Title: Flavobacterium johnsoniae Fjoh_0697 – OmpA/MotB domain protein

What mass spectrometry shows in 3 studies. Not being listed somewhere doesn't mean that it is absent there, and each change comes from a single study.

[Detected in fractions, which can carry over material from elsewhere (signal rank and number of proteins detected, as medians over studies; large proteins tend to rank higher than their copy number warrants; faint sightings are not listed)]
• cultured cells, outer membrane [no. 1 of 1800 (1 study)]
• cultured cells, membranes [no. 3 of 1700 (2 studies, 1 to 5)]
• cultured cells, soluble fraction [no. 6 of 2400 (1 study)]
• cultured cells, culture medium [no. 32 of 1200 (1 study)]